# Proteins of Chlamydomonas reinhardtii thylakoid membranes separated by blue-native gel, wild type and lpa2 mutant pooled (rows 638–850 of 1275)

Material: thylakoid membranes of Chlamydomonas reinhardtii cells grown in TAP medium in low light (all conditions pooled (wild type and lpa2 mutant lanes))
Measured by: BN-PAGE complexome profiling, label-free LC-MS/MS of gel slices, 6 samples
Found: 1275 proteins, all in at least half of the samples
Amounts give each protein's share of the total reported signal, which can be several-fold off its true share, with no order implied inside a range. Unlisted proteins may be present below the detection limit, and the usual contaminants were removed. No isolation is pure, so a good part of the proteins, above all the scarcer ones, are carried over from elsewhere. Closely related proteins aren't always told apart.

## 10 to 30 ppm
AEP1
ALB3
ALD1
ASP1
BCA2
CAM1 Calmodulin
CCB4
CDPK1
CGS1
ch3-II Histone H3 type 2
CHLREDRAFT_32523 Acyl-lipid (7-3)-desaturase, chloroplastic
CHLRE_01g000100v5 Uncharacterized protein
CHLRE_01g000850v5 Uncharacterized protein
CHLRE_01g000900v5 Uncharacterized protein
CHLRE_01g002050v5 Acid phosphatase
CHLRE_01g021650v5 Uncharacterized protein
CHLRE_01g028250v5 Serine aminopeptidase S33 domain-containing protein
CHLRE_01g037150v5 CBS domain-containing protein
CHLRE_01g039300v5 Polyadenylate-binding protein
CHLRE_01g048150v5 TNase-like domain-containing protein
CHLRE_01g049900v5 Uncharacterized protein
CHLRE_01g055408v5 acetate--CoA ligase
CHLRE_02g084350v5 GDT1 family protein
CHLRE_02g086850v5 Uncharacterized protein
CHLRE_02g090050v5 Uncharacterized protein
CHLRE_02g092350v5 Cytochrome P450, CYP51 superfamily
CHLRE_02g101350v5 Ribosomal protein
CHLRE_02g103000v5 Methyltransferase FkbM domain-containing protein
CHLRE_02g105650v5 Uncharacterized protein
CHLRE_02g107450v5 sulfate adenylyltransferase
CHLRE_02g111700v5 EF-hand domain-containing protein
CHLRE_02g113100v5 Mitochondrial pyruvate carrier
CHLRE_02g115200v5 Large ribosomal subunit protein uL15/eL18 domain-containing protein
CHLRE_02g142246v5 Uncharacterized protein
CHLRE_02g142266v5 Cytochrome P450, CYP97 superfamily
CHLRE_02g143567v5 Uncharacterized protein
CHLRE_02g146250v5 cysteine desulfurase
CHLRE_03g145647v5 Uncharacterized protein
CHLRE_03g154600v5 Uncharacterized protein
CHLRE_03g168550v5 Amino acid transporter transmembrane domain-containing protein
CHLRE_03g171550v5 CR042 protein
CHLRE_03g172000v5 3-oxoacyl-[acyl-carrier-protein] reductase
CHLRE_03g174750v5 Uncharacterized protein
CHLRE_03g183900v5 Uncharacterized protein
CHLRE_03g190150v5 Uncharacterized protein
CHLRE_03g190400v5 Uncharacterized protein
CHLRE_03g197650v5 Plastid lipid-associated protein/fibrillin conserved domain-containing protein
CHLRE_03g202400v5 Mitochondrial carrier protein
CHLRE_04g217800v5 Uncharacterized protein
CHLRE_04g217929v5 Sulfite oxidase
CHLRE_04g228450v5 Integral membrane protein
CHLRE_05g232752v5 Uncharacterized protein
CHLRE_05g233050v5 Uncharacterized protein
CHLRE_05g245102v5 Uncharacterized protein
CHLRE_06g251850v5 Uncharacterized protein
CHLRE_06g258800v5 Pherophorin domain-containing protein
CHLRE_06g259100v5 Uncharacterized protein
CHLRE_06g259401v5 Methyltransferase domain-containing protein
CHLRE_06g261750v5 Uncharacterized protein
CHLRE_06g264350v5 Uncharacterized protein
CHLRE_06g272850v5 Uncharacterized protein
CHLRE_06g278215v5 3-hydroxyisobutyryl-CoA hydrolase
CHLRE_06g279400v5 Carboxypeptidase
CHLRE_06g279850v5 NAD(P)-binding domain-containing protein
CHLRE_06g286000v5 Uncharacterized protein
CHLRE_06g291150v5 RNA helicase
CHLRE_06g294450v5 NADP-dependent oxidoreductase domain-containing protein
CHLRE_06g296400v5 Isovaleryl-CoA dehydrogenase, mitochondrial
CHLRE_06g296500v5 Uncharacterized protein
CHLRE_06g298350v5 Uncharacterized protein
CHLRE_06g300700v5 NAD(P)-binding domain-containing protein
CHLRE_06g308950v5 Reticulon-like protein
CHLRE_07g325500v5 magnesium chelatase
CHLRE_07g350750v5 Ubiquinol oxidase
CHLRE_08g360600v5 ERD4-related membrane protein
CHLRE_08g360950v5 Uncharacterized protein
CHLRE_08g364800v5 phosphoribosylformylglycinamidine synthase
CHLRE_08g365450v5 Uncharacterized protein
CHLRE_08g368700v5 SET domain-containing protein
CHLRE_08g375200v5 EF-hand domain-containing protein
CHLRE_08g375550v5 Methyltransferase type 11 domain-containing protein
CHLRE_08g381702v5 Succinate-semialdehyde dehydrogenase, mitochondrial
CHLRE_08g382950v5 Uncharacterized protein
CHLRE_09g386550v5 Uncharacterized protein
CHLRE_09g388467v5 Guanosine nucleotide diphosphate dissociation inhibitor
CHLRE_09g388750v5 SAC domain-containing protein
CHLRE_09g393506v5 Uncharacterized protein
CHLRE_09g397250v5 Fatty acid desaturase domain-containing protein
CHLRE_09g401293v5 STAS domain-containing protein
CHLRE_09g401350v5 Plastid lipid-associated protein/fibrillin conserved domain-containing protein
CHLRE_09g402256v5 Uncharacterized protein
CHLRE_09g407650v5 Uncharacterized protein
CHLRE_10g440400v5 Uncharacterized protein
CHLRE_10g441650v5 Vacuolar protein sorting-associated protein 13 VPS13 adaptor binding domain-containing protein
CHLRE_10g450500v5 CBM20 domain-containing protein
CHLRE_10g458550v5 CR084 protein
CHLRE_10g459400v5 Uncharacterized protein
CHLRE_10g459750v5 Mitochondrial NADH:ubiquinone oxidoreductase 7.5 kDa subunit
CHLRE_10g464050v5 Uncharacterized protein
CHLRE_10g464600v5 EF-hand domain-containing protein
CHLRE_11g467575v5 Clp R domain-containing protein
CHLRE_11g467578v5 Ribosomal eL28/Mak16 domain-containing protein
CHLRE_11g467597v5 ABC transporter domain-containing protein
CHLRE_11g482900v5 Uncharacterized protein
CHLRE_12g485850v5 Uncharacterized protein
CHLRE_12g487850v5 Arf
CHLRE_12g490650v5 Uncharacterized protein
CHLRE_12g494350v5 Transmembrane 9 superfamily member
CHLRE_12g497850v5 Uncharacterized protein
CHLRE_12g505950v5 Mitochondrial import inner membrane translocase subunit TIM50
CHLRE_12g511100v5 Tim44-like domain-containing protein
CHLRE_12g529651v5 60S ribosomal protein L7a
CHLRE_12g535851v5 Uncharacterized protein
CHLRE_12g536800v5 Uncharacterized protein
CHLRE_12g540500v5 Peroxisomal biogenesis factor 11
CHLRE_12g541250v5 Uncharacterized protein
CHLRE_12g541800v5 Prolyl endopeptidase
CHLRE_12g547300v5 ABC transporter domain-containing protein
CHLRE_12g549450v5 Fumarylacetoacetase-like C-terminal domain-containing protein
CHLRE_12g553678v5 Uncharacterized protein
CHLRE_12g556050v5 Large ribosomal subunit protein bL9c
CHLRE_12g557250v5 Dynamin N-terminal domain-containing protein
CHLRE_12g558600v5 Uncharacterized protein
CHLRE_12g561000v5 PPIase cyclophilin-type domain-containing protein
CHLRE_13g570350v5 ABC1 atypical kinase-like domain-containing protein
CHLRE_13g584250v5 Uncharacterized protein
CHLRE_13g586350v5 Photolyase/cryptochrome alpha/beta domain-containing protein
CHLRE_13g604650v5 Peptidase M24 domain-containing protein
CHLRE_14g608800v5 Chlorophyll b reductase
CHLRE_14g611950v5 Uncharacterized protein
CHLRE_14g612800v5 Uncharacterized protein
CHLRE_14g614100v5 Dolichyl-diphosphooligosaccharide--protein glycosyltransferase 48 kDa subunit
CHLRE_14g617300v5 Signal peptide peptidase
CHLRE_14g621650v5 Malonyl-CoA:ACP transacylase (MAT) domain-containing protein
CHLRE_14g628350v5 Uncharacterized protein
CHLRE_14g630859v5 3-hydroxyisobutyrate dehydrogenase
CHLRE_15g635600v5 NAC-A/B domain-containing protein
CHLRE_15g636050v5 TPM domain-containing protein
CHLRE_15g637761v5 ABC transporter domain-containing protein
CHLRE_16g659350v5 Uncharacterized protein
CHLRE_16g660150v5 Small ribosomal subunit protein uS10 domain-containing protein
CHLRE_16g663400v5 Uncharacterized protein
CHLRE_16g663600v5 Major facilitator superfamily (MFS) profile domain-containing protein
CHLRE_16g668600v5 PDZ domain-containing protein
CHLRE_16g674950v5 Amine oxidase domain-containing protein
CHLRE_16g679300v5 Uncharacterized protein
CHLRE_16g685400v5 Uncharacterized protein
CHLRE_16g687200v5 Uncharacterized protein
CHLRE_16g689087v5 Reticulon-like protein
CHLRE_16g695100v5 Acyl-CoA oxidase
CHLRE_17g697650v5 Prolyl endopeptidase
CHLRE_17g698450v5 Uncharacterized protein
CHLRE_17g707500v5 Translocase of chloroplast 159/132 membrane anchor domain-containing protein
CHLRE_17g721700v5 Uncharacterized protein
CHLRE_17g725350v5 Glucosidase 2 subunit beta
CHLRE_17g730000v5 Uncharacterized protein
CHLRE_17g731200v5 Uncharacterized protein
CHLRE_17g732250v5 Uncharacterized protein
CHLRE_17g742300v5 glutathione transferase
CHLRE_17g744897v5 Uncharacterized protein
CHLRE_19g750247v5 NnrU domain-containing protein
CHLRE_48g761197v5 Large ribosomal subunit protein uL3c
CLPB3
CLPD1
CPX1
Cre-1.g2716966.t1.p1
Cre-1.g2717006.t1.p1
Cre-2.g801494.t1.p1
Cre05.g245450.t1.2
Cre06.g270200.t1.1
Cre08.g358538.t1.1
Cre12.g483700.t2.1
Cre13.g585301.t1.1
Cre13.g590500.t1.1
Cre17.g702150.t1.2
CST2
DPE1
FER1
GDH1
H2A-II Histone H2A
HXK1
LHCB7
LHCSR1 Light-harvesting complex stress-related protein 1, chloroplastic
MDH2
NDA1
P05434 Caltractin
PETs Polyprotein of EF-Ts, chloroplastic
PGI1
PLP3
PLP9
ppa2 Soluble inorganic pyrophosphatase 2
PSB28
PSRP1
PSY1
PYR4
RBD2
RCA1
RPL10
RPL11
RPL12
RPL19
RPL3
RPL32
RPS17
RPS25
RPS4
RPS7
RSP1 Flagellar radial spoke protein 1
SEC61G
SPP1
TIM21
TPP1
UPS1